## Arabidopsis thaliana At1g14010 – Transmembrane emp24 domain-containing protein p24delta7

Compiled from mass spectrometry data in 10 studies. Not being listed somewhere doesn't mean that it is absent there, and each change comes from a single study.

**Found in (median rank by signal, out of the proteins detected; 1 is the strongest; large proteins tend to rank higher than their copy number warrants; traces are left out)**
seed; rank 2000 of 7800 (1 study)
embryo; rank 1000 of 1900 (1 study)
mature pollen; rank 2100 of 3700 (1 study)
root; rank 3700 of 6600 (5 studies, 2400 to 5300)

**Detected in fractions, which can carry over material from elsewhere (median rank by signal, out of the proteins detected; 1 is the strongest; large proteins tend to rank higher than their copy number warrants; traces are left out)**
seed, monosomes; rank 890 of 6300 (1 study)
seed, polysomes; rank 860 of 5300 (1 study)

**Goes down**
imbibed (48 h) vs after-ripened seeds, monosomal fraction, in seeds of Arabidopsis thaliana accession Col-0: 10× (n=3)
imbibed (48 h) vs freshly harvested seeds, polysomal fraction, in seeds of Arabidopsis thaliana accession Col-0: 4.4× (n=3)
imbibed (48 h) vs after-ripened seeds, monosomal fraction, in seeds of Arabidopsis thaliana accession Cvi-0: 4.4× (n=3)

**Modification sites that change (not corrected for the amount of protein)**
K127 ubiquitination (K-ε-GG) (Q8GYG1): dexamethasone (10 µM, 6 h, VND7 induction) vs mock, in VND7-VP16-GR line, in 10-day-old Arabidopsis thaliana seedlings: 3.1× higher (n=4)